Putative secreted protein (V5HSV7), Ixodes ricinus

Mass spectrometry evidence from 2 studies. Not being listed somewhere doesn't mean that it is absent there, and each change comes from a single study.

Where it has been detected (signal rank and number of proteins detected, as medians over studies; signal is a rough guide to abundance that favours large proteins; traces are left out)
  midgut	no. 400 of 800 (1 study)

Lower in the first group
  3 days of feeding vs unfed, in midgut of adult female Ixodes ricinus ticks: quantified only in Unfed (n=3)
  5 days of feeding vs unfed, in midgut of adult female Ixodes ricinus ticks: quantified only in Unfed (n=3)